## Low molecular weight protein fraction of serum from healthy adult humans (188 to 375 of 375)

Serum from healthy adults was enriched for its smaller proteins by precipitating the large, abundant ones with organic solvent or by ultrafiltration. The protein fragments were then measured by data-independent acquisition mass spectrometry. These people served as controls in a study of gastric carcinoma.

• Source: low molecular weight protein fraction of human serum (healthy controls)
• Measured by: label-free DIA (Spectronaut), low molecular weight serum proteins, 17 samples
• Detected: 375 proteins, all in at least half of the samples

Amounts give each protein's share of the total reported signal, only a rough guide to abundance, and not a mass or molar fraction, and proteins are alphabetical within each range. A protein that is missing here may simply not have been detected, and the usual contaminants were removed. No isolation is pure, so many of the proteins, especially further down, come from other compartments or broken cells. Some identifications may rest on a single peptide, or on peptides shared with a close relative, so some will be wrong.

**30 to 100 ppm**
• ACTA2/ACTG2, Actin, aortic smooth muscle: annotated in: cytoplasm and cytoskeleton
• ADAMTSL4, ADAMTS-like protein 4: annotated in: secreted and extracellular space
• ANPEP, Aminopeptidase N: annotated in: cell membrane
• APOC4, Apolipoprotein C-IV: annotated in: secreted
• C1R, Complement C1r subcomponent: annotated in: secreted and cell surface
• C4BPA, C4b-binding protein alpha chain: annotated in: secreted
• CCDC126, Coiled-coil domain-containing protein 126: annotated in: secreted
• CD93, Complement component C1q receptor: annotated in: cell membrane
• CFD, Complement factor D: annotated in: secreted
• CFHR2, Complement factor H-related protein 2: annotated in: secreted
• COL1A1, Collagen alpha-1(I) chain: annotated in: secreted and extracellular space
• CST7, Cystatin-F: annotated in: secreted and cytoplasm
• ENG, Endoglin: annotated in: cell membrane
• F12, Coagulation factor XII: annotated in: secreted
• F13B, Coagulation factor XIII B chain: annotated in: secreted
• FBLN1, Fibulin-1: annotated in: secreted and extracellular space
• FBLN5, Fibulin-5: annotated in: secreted and extracellular space
• GGH, Gamma-glutamyl hydrolase: annotated in: secreted and extracellular space
• GRN, Progranulin: annotated in: secreted and lysosome
• HSPG2, Basement membrane-specific heparan sulfate proteoglycan core protein: annotated in: secreted and extracellular space
• HYOU1, Hypoxia up-regulated protein 1: annotated in: endoplasmic reticulum
• ICAM1, Intercellular adhesion molecule 1: annotated in: membrane
• IGF1, Insulin-like growth factor 1: annotated in: secreted
• IGFBP2, Insulin-like growth factor-binding protein 2: annotated in: secreted
• IGHV3-38, Probable non-functional immunoglobulin heavy variable 3-38: annotated in: secreted and cell membrane
• IGHV3-43, Immunoglobulin heavy variable 3-43: annotated in: secreted and cell membrane
• IGHV3-9, Immunoglobulin heavy variable 3-9: annotated in: secreted and cell membrane
• IGHV5-51, Immunoglobulin heavy variable 5-51: annotated in: secreted and cell membrane
• IGKV1-12/IGKV1D-12, Immunoglobulin kappa variable 1-12: annotated in: secreted and cell membrane
• IGKV1-5, Immunoglobulin kappa variable 1-5: annotated in: secreted and cell membrane
• IGKV3-7, Probable non-functional immunoglobulin kappa variable 3-7: annotated in: secreted and cell membrane
• IGLL1, Immunoglobulin lambda-like polypeptide 1: annotated in: endoplasmic reticulum and secreted
• IGLV3-10, Immunoglobulin lambda variable 3-10: annotated in: secreted and cell membrane
• IGLV6-57, Immunoglobulin lambda variable 6-57: annotated in: secreted and cell membrane
• ISLR, Immunoglobulin superfamily containing leucine-rich repeat protein: annotated in: secreted
• KRT8, Keratin, type II cytoskeletal 8: annotated in: cytoplasm and nucleus
• LAMB1, Laminin subunit beta-1: annotated in: secreted and extracellular space
• LBP, Lipopolysaccharide-binding protein: annotated in: secreted and cytoplasmic granule membrane
• LMAN2, Vesicular integral-membrane protein VIP36: annotated in: endoplasmic reticulum and Golgi
• LPA, Apolipoprotein(a)
• LYZ, Lysozyme C: annotated in: secreted
• MENT, Protein MENT: annotated in: secreted
• MGAT5, Alpha-1,6-mannosylglycoprotein 6-beta-N-acetylglucosaminyltransferase A: annotated in: Golgi and secreted
• MINPP1, Multiple inositol polyphosphate phosphatase 1: annotated in: endoplasmic reticulum and secreted
• MMRN2, Multimerin-2: annotated in: secreted and extracellular space
• MYH15, Myosin-15: annotated in: cytoplasm and myofibril
• NCAM1, Neural cell adhesion molecule 1: annotated in: cell membrane and secreted
• OIT3, Oncoprotein-induced transcript 3 protein: annotated in: nucleus
• P04745, Alpha-amylase 1
• PEPD, Xaa-Pro dipeptidase
• PRG4, Proteoglycan 4: annotated in: secreted
• PROCR, Endothelial protein C receptor: annotated in: membrane
• PROZ, Vitamin K-dependent protein Z: annotated in: secreted
• PRTN3, Myeloblastin: annotated in: cytoplasmic granule and secreted
• PZP, Pregnancy zone protein: annotated in: secreted
• QSOX1, Sulfhydryl oxidase 1: annotated in: Golgi and secreted
• SERPINA10, Protein Z-dependent protease inhibitor: annotated in: secreted
• SPP2, Secreted phosphoprotein 24: annotated in: secreted
• SYT3, Synaptotagmin-3
• TGFBI, Transforming growth factor-beta-induced protein ig-h3: annotated in: secreted and extracellular space
• THBS4, Thrombospondin-4: annotated in: endoplasmic reticulum and sarcoplasmic reticulum
• TNXB, Tenascin-X: annotated in: secreted and extracellular space
• VCAM1, Vascular cell adhesion protein 1: annotated in: cell membrane and secreted
• VWF, von Willebrand factor: annotated in: secreted and extracellular space

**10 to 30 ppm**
• ABI3BP, Target of Nesh-SH3: annotated in: secreted
• ADAMDEC1, ADAM DEC1: annotated in: secreted
• ADGRF5, Adhesion G protein-coupled receptor F5: annotated in: cell membrane
• ALAD, Delta-aminolevulinic acid dehydratase: annotated in: cytoplasm and cytosol
• ALCAM, CD166 antigen: annotated in: cell membrane and cell projection
• APOB, Apolipoprotein B-100: annotated in: cytoplasm and secreted
• ARF3/ARF1, ADP-ribosylation factor 3: annotated in: Golgi and cytoplasm
• ASGR2, Asialoglycoprotein receptor 2: annotated in: membrane
• AXL, Tyrosine-protein kinase receptor UFO: annotated in: cell membrane
• B4GAT1, Beta-1,4-glucuronyltransferase 1: annotated in: Golgi
• BCHE, Cholinesterase: annotated in: secreted
• BLVRB, Flavin reductase (NADPH): annotated in: cytoplasm
• BST1, ADP-ribosyl cyclase/cyclic ADP-ribose hydrolase 2: annotated in: cell membrane
• C1QB, Complement C1q subcomponent subunit B: annotated in: secreted and cell surface
• C1QC, Complement C1q subcomponent subunit C: annotated in: secreted and cell surface
• C1S, Complement C1s subcomponent: annotated in: secreted and cell surface
• C3orf85, Uncharacterized protein C3orf85
• C5, Complement C5: annotated in: secreted and target cell membrane
• C7, Complement component C7: annotated in: secreted and target cell membrane
• C8G, Complement component C8 gamma chain: annotated in: secreted and target cell membrane
• CA6, Carbonic anhydrase 6: annotated in: secreted
• CADM1, Cell adhesion molecule 1: annotated in: cell membrane and synapse
• CD5L, CD5 antigen-like: annotated in: secreted and cytoplasm
• CDH1, Cadherin-1: annotated in: cell junction and adherens junction
• CDK5RAP2, CDK5 regulatory subunit-associated protein 2: annotated in: cytoplasm and cytoskeleton
• CFH, Complement factor H: annotated in: secreted
• CFHR1, Complement factor H-related protein 1: annotated in: secreted
• CHL1, Neural cell adhesion molecule L1-like protein: annotated in: cell membrane and secreted
• COL18A1, Collagen alpha-1(XVIII) chain: annotated in: secreted and extracellular space
• CPN1, Carboxypeptidase N catalytic chain: annotated in: secreted and extracellular space
• CPQ, Carboxypeptidase Q: annotated in: endoplasmic reticulum and Golgi
• CST6, Cystatin-M: annotated in: secreted
• CTSB, Cathepsin B: annotated in: lysosome and melanosome
• CTSD, Cathepsin D: annotated in: lysosome and melanosome
• CTSZ, Cathepsin Z: annotated in: lysosome
• DAG1, Dystroglycan 1: annotated in: secreted and extracellular space
• DBH, Dopamine beta-hydroxylase: annotated in: cytoplasmic vesicle and secretory vesicle lumen
• DPEP2, Dipeptidase 2: annotated in: membrane
• DPP4, Dipeptidyl peptidase 4: annotated in: secreted and cell membrane
• DPT, Dermatopontin: annotated in: secreted and extracellular space
• EGFR, Epidermal growth factor receptor: annotated in: cell membrane and endoplasmic reticulum
• F9, Coagulation factor IX: annotated in: secreted
• FCGR2A, Low affinity immunoglobulin gamma Fc region receptor II-a: annotated in: cell membrane
• FGB, Fibrinogen beta chain: annotated in: secreted
• FLT4, Vascular endothelial growth factor receptor 3: annotated in: cell membrane and cytoplasm
• FN1, Fibronectin: annotated in: secreted and extracellular space
• GNPTG, N-acetylglucosamine-1-phosphotransferase subunit gamma: annotated in: secreted and Golgi
• GP5, Platelet glycoprotein V: annotated in: membrane
• HLA-A/HLA-B, HLA class I histocompatibility antigen, A alpha chain: annotated in: cell membrane and endoplasmic reticulum
• HPSE, Heparanase: annotated in: lysosome and secreted
• IGFBP4, Insulin-like growth factor-binding protein 4: annotated in: secreted
• IGFBP6, Insulin-like growth factor-binding protein 6: annotated in: secreted
• IGHV3-13, Immunoglobulin heavy variable 3-13: annotated in: secreted and cell membrane
• IGHV3OR15-7, Protein IGHV3OR15-7
• IGHV5-10-1, Immunoglobulin heavy variable 5-10-1: annotated in: secreted and cell membrane
• IGKV1-17, Immunoglobulin kappa variable 1-17: annotated in: secreted and cell membrane
• IGLV2-11, Immunoglobulin lambda variable 2-11: annotated in: secreted and cell membrane
• IGLV2-18, Immunoglobulin lambda variable 2-18: annotated in: secreted and cell membrane
• IL1RAP, Interleukin-1 receptor accessory protein: annotated in: cell membrane and secreted
• INHBC, Inhibin beta C chain: annotated in: secreted
• ITLN1, Intelectin-1: annotated in: cell membrane and secreted
• JCHAIN, Immunoglobulin J chain: annotated in: secreted
• KLKB1, Plasma kallikrein: annotated in: secreted
• KRTDAP, Keratinocyte differentiation-associated protein: annotated in: secreted
• LDHB, L-lactate dehydrogenase B chain: annotated in: cytoplasm and mitochondrion
• LSAMP, Limbic system-associated membrane protein: annotated in: cell membrane
• LTBP1, Latent-transforming growth factor beta-binding protein 1: annotated in: secreted and extracellular space
• MCAM, Cell surface glycoprotein MUC18: annotated in: membrane
• OAF, Out at first protein homolog
• OPTN, Optineurin: annotated in: cytoplasm and perinuclear region
• PAM, Peptidyl-glycine alpha-amidating monooxygenase: annotated in: cytoplasmic vesicle and secretory vesicle membrane
• PCSK9, Proprotein convertase subtilisin/kexin type 9: annotated in: cytoplasm and secreted
• PDLIM1, PDZ and LIM domain protein 1: annotated in: cytoplasm and cytoskeleton
• PLXDC2, Plexin domain-containing protein 2: annotated in: membrane
• PPIA, Peptidyl-prolyl cis-trans isomerase A: annotated in: cytoplasm and secreted
• PROS1, Vitamin K-dependent protein S: annotated in: secreted
• PTPRG, Receptor-type tyrosine-protein phosphatase gamma: annotated in: membrane
• QPCT, Glutaminyl-peptide cyclotransferase: annotated in: secreted
• ROBO4, Roundabout homolog 4
• S100A6, Protein S100-A6: annotated in: nucleus and cytoplasm
• S100A9, Protein S100-A9: annotated in: secreted and cytoplasm
• SERPINA11, Serpin A11: annotated in: secreted
• SERPINA5, Plasma serine protease inhibitor: annotated in: secreted and extracellular space
• SFTPB, Pulmonary surfactant-associated protein B: annotated in: secreted and extracellular space
• SLC3A2, Amino acid transporter heavy chain SLC3A2: annotated in: apical cell membrane and cell membrane
• SPARCL1, SPARC-like protein 1: annotated in: secreted and extracellular space
• TAGLN2, Transgelin-2
• THBS1, Thrombospondin-1: annotated in: secreted and cell surface
• TIMP1, Metalloproteinase inhibitor 1: annotated in: secreted
• TUBA1B/TUBA1A, Tubulin alpha-1B chain: annotated in: cytoplasm and cytoskeleton
• UBQLN1, Ubiquilin-1: annotated in: cytoplasm and nucleus
• UMOD, Uromodulin: annotated in: apical cell membrane and basolateral cell membrane
• VNN1, Pantetheinase: annotated in: cell membrane

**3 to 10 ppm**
• ART3, Ecto-ADP-ribosyltransferase 3: annotated in: cell membrane
• B3GNT2, N-acetyllactosaminide beta-1,3-N-acetylglucosaminyltransferase 2: annotated in: Golgi
• BPIFB1, BPI fold-containing family B member 1: annotated in: secreted
• C6, Complement component C6: annotated in: secreted and target cell membrane
• COL15A1, Collagen alpha-1(XV) chain: annotated in: secreted and extracellular space
• COL6A3, Collagen alpha-3(VI) chain: annotated in: secreted and extracellular space
• CRHBP, Corticotropin-releasing factor-binding protein: annotated in: secreted
• CSF1, Macrophage colony-stimulating factor 1: annotated in: cell membrane and secreted
• DMKN, Dermokine: annotated in: secreted
• FAM20C, Extracellular serine/threonine protein kinase FAM20C: annotated in: Golgi and secreted
• FKBP1A, Peptidyl-prolyl cis-trans isomerase FKBP1A: annotated in: cytoplasm and cytosol
• GKN1, Gastrokine-1: annotated in: secreted and cytoplasmic granule
• IGHV3-15, Immunoglobulin heavy variable 3-15: annotated in: secreted and cell membrane
• IGHV3-64, Immunoglobulin heavy variable 3-64: annotated in: secreted and cell membrane
• IGKV1-8/IGKV1-9, Immunoglobulin kappa variable 1-8: annotated in: secreted and cell membrane
• IGKV6D-21, Immunoglobulin kappa variable 6D-21: annotated in: secreted and cell membrane
• IGLV2-8, Immunoglobulin lambda variable 2-8: annotated in: secreted and cell membrane
• LAMP1, Lysosome-associated membrane glycoprotein 1: annotated in: lysosome and endosome membrane
• MADCAM1, Mucosal addressin cell adhesion molecule 1: annotated in: membrane
• MAN1A1, Mannosyl-oligosaccharide 1,2-alpha-mannosidase IA: annotated in: Golgi
• MST1, Hepatocyte growth factor-like protein: annotated in: secreted
• MTPN, Myotrophin: annotated in: cytoplasm and nucleus
• PFN1, Profilin-1: annotated in: cytoplasm and cytoskeleton
• PLXNB1, Plexin-B1: annotated in: cell membrane and secreted
• SCGB1A1, Uteroglobin: annotated in: secreted
• SELP, P-selectin: annotated in: cell membrane
• SOD1, Superoxide dismutase [Cu-Zn]: annotated in: cytoplasm and nucleus
• THBS3, Thrombospondin-3
• TLN1, Talin-1: annotated in: cell projection and ruffle membrane

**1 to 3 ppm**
• CDH13, Cadherin-13: annotated in: cell membrane and cytoplasm
• PRG2, Bone marrow proteoglycan: annotated in: secreted and cytoplasmic vesicle